Neuroblastoma amplified sequence (Nbas), Mus musculus

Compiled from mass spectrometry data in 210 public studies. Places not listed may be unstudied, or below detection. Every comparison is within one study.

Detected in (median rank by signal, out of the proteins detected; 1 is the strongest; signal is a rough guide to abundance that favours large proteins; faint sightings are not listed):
- lacrimal gland; no. 180 of 1500 (1 study)
- NSC-34 cells; no. 420 of 6300 (1 study)
- cortical astrocytes; no. 620 of 6500 (1 study)
- mini-oocytes; no. 690 of 6000 (1 study)
- fibroblasts; no. 940 of 7900 (1 study)
- N9 microglia; no. 910 of 6300 (1 study)
- MIN6 cells; no. 920 of 5600 (2 studies, 580 to 1300)
- pancreatic islets; no. 970 of 5900 (3 studies, 780 to 2500)
- ML-1 cells; no. 1100 of 7000 (1 study)
- Th17 cells; no. 1200 of 6000 (1 study)
- full-grown oocytes; no. 1000 of 4200 (1 study)
- pancreas; no. 1200 of 5300 (2 studies, 170 to 2200)
- sperm; no. 1200 of 4600 (2 studies, 930 to 1500)
- B16 cells; no. 1400 of 5600 (1 study)
- lung fibroblasts; no. 1600 of 7100 (1 study)
- testis; no. 1500 of 5900 (5 studies, 360 to 3100)
- Th2 cells; no. 1700 of 7200 (2 studies, 1400 to 2000)
- forebrain; no. 1800 of 7600 (1 study)
- heart left ventricle; no. 1600 of 5100 (1 study)
- glomeruli; no. 2200 of 9700 (1 study)
- activated B cells; no. 2100 of 7800 (2 studies, 1900 to 2300)
- podocytes; no. 2100 of 7400 (1 study)
- retinal progenitor cells; no. 1700 of 4700 (1 study)
- hepatocytes; no. 2100 of 7100 (2 studies, 1300 to 2900)
- B cells; no. 2100 of 6800 (2 studies, 1200 to 3000)
- skin fibroblasts; no. 1900 of 5400 (1 study)
- LLC cells; no. 1900 of 5500 (1 study)
- MH22a cells; no. 2100 of 6300 (1 study)
- thalamus; no. 2600 of 8800 (1 study)
- brain endothelial cells; no. 2000 of 5200 (2 studies, 1900 to 2100)
- bone marrow-derived macrophages; no. 2200 of 6100 (3 studies, 1300 to 4800)
- blood progenitor cells; no. 2700 of 8300 (1 study)
- peritoneal mast cells; no. 2000 of 4700 (1 study)
- spleen B cells; no. 2300 of 5900 (2 studies, 1900 to 2600)
- liver sinusoidal endothelial cells; no. 2400 of 6500 (1 study)
- small intestine epithelium; no. 2100 of 4900 (1 study)
- ileum; no. 2400 of 6100 (1 study)
- liver; no. 2300 of 5700 (30 studies, middle half 1800 to 3100)
- CD8+ T cells; no. 2600 of 7100 (5 studies, 720 to 4900)
- bone marrow; no. 2700 of 7600 (2 studies, 2200 to 3200)
- hippocampal neurons; no. 2800 of 8000 (1 study)
- lymph node T cells; no. 2600 of 7000 (1 study)
- proximal colon; no. 2500 of 5900 (1 study)
- stomach; no. 2800 of 7700 (3 studies, 2700 to 4100)
- heart; no. 2200 of 4500 (11 studies, middle half 1500 to 2700)
- liver endothelial cells; no. 2100 of 4100 (1 study)
- NIH-3T3 cells; no. 2800 of 6800 (1 study)
- bEnd.3 cells; no. 2500 of 5600 (1 study)
- LM3 cells; no. 2600 of 5800 (1 study)
- embryonic fibroblasts; no. 2900 of 6800 (7 studies, 2100 to 3900)
- quadriceps muscle; no. 2400 of 4700 (2 studies, 1600 to 3100)
- intestinal epithelial cells; no. 3000 of 7300 (1 study)
- T cells; no. 2700 of 6100 (1 study)
- anterior presomitic mesoderm; no. 3000 of 7500 (1 study)
- somites; no. 3000 of 7500 (1 study)
- distal colon; no. 2700 of 6000 (1 study)
- AML cells; no. 2600 of 5600 (1 study)
- cytotoxic T cells; no. 2900 of 6600 (5 studies, 2400 to 3600)
- brain; no. 2800 of 6000 (17 studies, middle half 2000 to 3600)
- right atrium; no. 2700 of 5500 (1 study)
- gonadal adipose tissue; no. 3000 of 6400 (1 study)
- cultured hippocampal neurons; no. 2500 of 4400 (1 study)
- cardiomyocytes; no. 2700 of 5500 (1 study)
- peritoneal exudate cells; no. 2600 of 4700 (1 study)
- neocortex; no. 2700 of 5100 (1 study)
- bone marrow neutrophils; no. 2400 of 4200 (1 study)
- spleen; no. 3300 of 7500 (5 studies, 1100 to 5200)
- prefrontal cortex; no. 3000 of 6200 (3 studies, 2400 to 4100)
- C2C12 cells; no. 3000 of 6100 (2 studies, 1800 to 4200)
- induced regulatory T cells; no. 2300 of 3800 (1 study)
- left atrium; no. 2800 of 5500 (1 study)
- posterior presomitic mesoderm; no. 3300 of 7400 (1 study)
- mixed forebrain culture; no. 2200 of 3300 (1 study)
- embryonic stem cells; no. 3300 of 7000 (4 studies, 2400 to 3600)
- cortex; no. 3200 of 6700 (1 study)
- osteoclasts; no. 2300 of 3400 (1 study)
- alveolar type 2 cells; no. 2400 of 3700 (1 study)
- cerebral cortex; no. 3500 of 7900 (2 studies, 2100 to 4900)
- adipose tissue; no. 3200 of 6500 (1 study)
- subcutaneous white adipose tissue; no. 3200 of 6100 (1 study)
- gonadal white adipocytes; no. 3600 of 7600 (1 study)
- kidney; no. 3300 of 6700 (8 studies, middle half 2600 to 4400)
- Pfa1 cells; no. 2600 of 4100 (1 study)
- hypothalamus; no. 3300 of 6300 (3 studies, 3000 to 3400)
- lung; no. 3300 of 6300 (9 studies, middle half 3100 to 4300)
- kidney tubules; no. 3100 of 5600 (1 study)
- thoracic aorta; no. 3700 of 7900 (1 study)
- CD4+ T cells; no. 3600 of 7200 (4 studies, 1900 to 4600)
- thymus; no. 3800 of 8000 (1 study)
- hippocampus; no. 3500 of 6700 (9 studies, middle half 2900 to 3500)
- cortical neurons; no. 3800 of 7700 (2 studies, 3100 to 4400)
- pancreatic epithelial cells; no. 3100 of 5400 (1 study)
- IMG microglial cells; no. 3800 of 7700 (2 studies, 3400 to 4100)
- embryo; no. 3300 of 5700 (1 study)
- small intestine; no. 3100 of 5200 (1 study)
- preosteoclasts; no. 3300 of 5600 (1 study)
- primary neurons; no. 4200 of 9200 (1 study)
- spinal cord neural stem cells; no. 3300 of 5400 (1 study)
- mIMCD-3 cells; no. 3000 of 4700 (1 study)
- head; no. 3400 of 5800 (1 study)
- marginal zone B cells; no. 3100 of 4900 (1 study)
- cerebellum; no. 3700 of 6700 (2 studies, 3400 to 3900)
- splenic marginal zone B cells; no. 3100 of 4900 (1 study)
- soleus muscle; no. 3200 of 5100 (2 studies)
- nucleus pulposus; no. 2900 of 4300 (1 study)
- intestine; no. 3600 of 6200 (2 studies, 2800 to 4300)
- striatum; no. 3800 of 7200 (2 studies, 3400 to 4300)
- spinal cord stem cell cultures; no. 3200 of 4900 (1 study)
- Ba/F3 cells; no. 3500 of 5700 (1 study)
- right ventricle; no. 3300 of 5100 (1 study)
- large intestine; no. 4000 of 7300 (1 study)
- kidney glomerulus; no. 4400 of 8800 (1 study)
- primary myoblasts; no. 3400 of 5000 (2 studies, 2700 to 4000)
- hepatoma cells; no. 4400 of 8600 (1 study)
- cancer-associated fibroblasts; no. 3500 of 5500 (1 study)
- pancreatic cancer cells; no. 4100 of 7100 (1 study)
- microglia; no. 3900 of 6700 (2 studies, 3000 to 4900)
- bone marrow inflammatory monocytes; no. 4200 of 6700 (1 study)
- pluripotent stem cells; no. 4300 of 7000 (1 study)
- retina; no. 4000 of 5800 (1 study)
- astrocytes; no. 4200 of 6200 (1 study)
- BV-2 cells; no. 4900 of 8100 (1 study)
- splenic red pulp macrophages; no. 4500 of 6400 (1 study)

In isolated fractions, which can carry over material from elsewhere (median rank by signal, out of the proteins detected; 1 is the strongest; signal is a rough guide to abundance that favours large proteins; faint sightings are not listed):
- intestine, integral membranes; no. 200 of 1900 (1 study)
- primary myoblasts, cytoplasm; no. 550 of 3800 (1 study)
- spleen, integral membranes; no. 650 of 2200 (1 study)
- intestinal organoids, mitochondria; no. 780 of 2700 (1 study)
- embryonic fibroblasts, membranes; no. 990 of 3700 (1 study)
- cerebral cortex, synaptoneurosomes; no. 1700 of 8600 (1 study)
- cerebral cortex, synaptosomes; no. 1900 of 8100 (1 study)
- hippocampus, synaptosomes; no. 1900 of 8100 (1 study)
- liver, nuclear extract; no. 1900 of 6500 (1 study)
- lung, nuclear extract; no. 2100 of 7400 (1 study)

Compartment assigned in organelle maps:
- endoplasmic reticulum; cortical neurons, primary neurons

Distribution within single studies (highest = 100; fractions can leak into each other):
- stomach 100, gonadal adipose tissue 86, brain 82, subcutaneous white adipose tissue 79, down to kidney 42

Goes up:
- CYLD-deficient vs wild-type, day 4 of reprogramming [mouse embryonic fibroblasts and early iPSC colonies during reprogramming with Yamanaka factors]: 1.5-fold (n=3)
- Rbm20 R636Q knock-in vs wild type [NP-40 soluble fraction of left ventricles of 14-17 week old mice]: 1.4-fold (n=6)
- 4F mini-oocytes (day 21) vs in vivo fully grown oocytes [oocyte-like cells (mini-oocytes) induced in culture from mouse embryonic stem cells vs fully grown oocytes collected from ovaries of mice]: 1.6-fold (n=3)

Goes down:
- rapamycin vs no rapamycin, both with anti-IgM + anti-CD40 + IL-4 [primary B cells from mouse lymph nodes, activated in culture]: 1.6-fold (n=3)
- activated vs naive [primary B cells from mouse lymph nodes]: 2-fold (n=3)
- anti-CD40 (40 h) vs naive [B cells purified from lymph nodes of adult C57BL/6 mice]: 1.8-fold (n=3)
- 72 h of epiblast-like cell induction vs untreated [mouse embryonic stem cells (E14TG2a) differentiated towards epiblast-like cells]: 1.6-fold (n=4)
- ethanol vs untreated, in Bbs4 knockout cells [mouse kidney medullary (KM) cells]: quantified only in Bbs4 KO untreated (n=3)
- obese-mouse adipocyte EVs (ultracentrifugation) vs vehicle [SILAC heavy-labelled mouse MIN6 insulinoma cells]: 1.5-fold (n=4)
- smooth muscle-specific LRP1 knockout vs wild type [superior mesenteric artery of 14-week-old mice]: quantified only in wild type (n=4)

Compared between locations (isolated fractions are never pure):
- kidney vs liver, ZT4 [Mus musculus nuclear extract]: 2.9-fold lower (n=3)
- kidney vs liver, ZT7 [Mus musculus nuclear extract]: 2.1-fold lower (n=3)
- left atrium vs left ventricle [heart tissue of mice]: 1.9-fold higher (n=3)
- liver vs brain [Mus musculus]: 1.4-fold higher (n=2)
- right atrium vs right ventricle [heart tissue of mice]: 1.7-fold higher (n=3)

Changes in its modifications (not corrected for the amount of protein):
- S1031 phosphorylation (E9Q411): human ULK1 re-expression vs vector control, both starved in HBSS [ULK1/ULK2 double knockout mouse embryonic fibroblasts]: 10-fold higher (n=5)
- S1382 phosphorylation (E9Q411): insulin (100 nM, 10 min) vs no insulin, in MPQ-treated cells [mouse 3T3-L1 adipocytes differentiated in culture]: quantified only in MPQ insulin (n=4)
- S373 phosphorylation (E9Q411): HBSS starvation (1 h) vs fed DMEM, in ULK1-re-expressing cells [ULK1/ULK2 double knockout mouse embryonic fibroblasts]: 1.6-fold higher (n=5)
- S472 phosphorylation (E9Q411): JAK2 V617F vs wild-type JAK2, both untreated [mouse Ba/F3 pro-B cells expressing JAK2]: 2.7-fold higher (n=4)
- S472 phosphorylation (E9Q411): Ybx1 shRNA knockdown vs non-targeting shRNA [mouse Ba/F3 pro-B cells expressing JAK2 V617F]: 1.5-fold higher (n=4)
- S472 phosphorylation (E9Q411): quizartinib (24 h) vs untreated [mouse Ba/F3 cells expressing FLT3-ITD with the insertion in the juxtamembrane domain]: 2-fold higher (n=4)
- S474 phosphorylation (E9Q411): JAK2 V617F vs wild-type JAK2, both untreated [mouse Ba/F3 pro-B cells expressing JAK2]: quantified only in V617F untreated (n=4)
- S474 phosphorylation (E9Q411): quizartinib (24 h) vs untreated [mouse Ba/F3 cells expressing FLT3-ITD with the insertion in the juxtamembrane domain]: 2.9-fold higher (n=4)